letB Lipophilic envelope-spanning tunnel protein B in Escherichia coli

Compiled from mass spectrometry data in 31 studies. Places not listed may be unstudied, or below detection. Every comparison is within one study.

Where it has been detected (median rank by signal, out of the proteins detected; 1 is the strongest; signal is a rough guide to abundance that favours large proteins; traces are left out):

* cultured cells (Escherichia coli with Escherichia virus T7)	rank 1100 of 2700 (1 study)
* cultured cells	rank 990 of 2200 (21 studies, middle half 780 to 1400)
* cultured cells (Escherichia coli with Piromyces finnis)	rank 1100 of 1600 (1 study)
* biofilm	rank 1300 of 2100 (2 studies, 1000 to 1500)
* cultured cells (Escherichia coli with Escherichia phage hildybeyeler)	rank 1600 of 2400 (1 study)

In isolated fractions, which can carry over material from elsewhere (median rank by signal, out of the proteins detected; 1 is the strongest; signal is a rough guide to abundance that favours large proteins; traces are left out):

* cultured cells, membrane vesicles, gradient fraction 4	rank 110 of 2000 (1 study)
* cultured cells, membrane vesicles, gradient fraction 5	rank 120 of 2000 (1 study)
* cultured cells, membrane vesicles, gradient fraction 6	rank 140 of 2000 (1 study)
* cultured cells, membrane vesicles, gradient fraction 3	rank 160 of 1600 (1 study)
* cultured cells, membrane vesicles, gradient fraction 7	rank 190 of 2000 (1 study)
* cultured cells, membranes	rank 220 of 1600 (2 studies, 190 to 260)
* cultured cells, membrane vesicles, gradient fraction 11	rank 250 of 1900 (1 study)
* cultured cells, membrane vesicles, gradient fraction 8	rank 300 of 2000 (1 study)
* cultured cells, insoluble fraction	rank 510 of 2100 (1 study)

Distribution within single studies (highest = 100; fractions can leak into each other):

* fractions of cultured cells: membrane vesicles, gradient fraction 4 100, membrane vesicles, gradient fraction 5 88, membrane vesicles, gradient fraction 3 73, membrane vesicles, gradient fraction 6 73, down to membrane vesicles 40
* fractions of cultured cells: Tris/SDS-soluble fraction 100, Tris/Triton X-100-soluble fraction 27

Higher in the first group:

* 90 min outgrowth vs stationary phase (0 min), in Escherichia coli K-12 cells growing in LB: 5.6× (n=2)
* nitroxoline-resistant mutant M10 vs wild type, in Escherichia coli ATCC 25922 grown to early stationary phase in Mueller-Hinton broth: 1.6× (n=4)

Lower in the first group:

* hfq deletion vs wild type, in Escherichia coli K-12 MG1655 cells grown in Gutnick minimal medium and nitrogen-starved for 24 h: 1.3× (n=3)
* stationary phase (22 h) vs exponential phase (3 h), in Escherichia coli BLR(DE3) cells grown in Luria Bertani broth: 2× (n=5)
* 0.5 mM IPTG vs no IPTG, phaB plasmid, in engineered E. coli strain MX203 cultures: quantified only in phaB uninduced (n=3)

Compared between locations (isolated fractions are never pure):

* Tris/Triton X-100-soluble fraction vs Tris-soluble fraction, in Escherichia coli K-12 MG1655 cells grown in LB to early stationary phase: quantified only in Triton-soluble (n=3)
* Tris/SDS-soluble fraction vs Tris-soluble fraction, in Escherichia coli K-12 MG1655 cells grown in LB to early stationary phase: quantified only in SDS-soluble (n=3)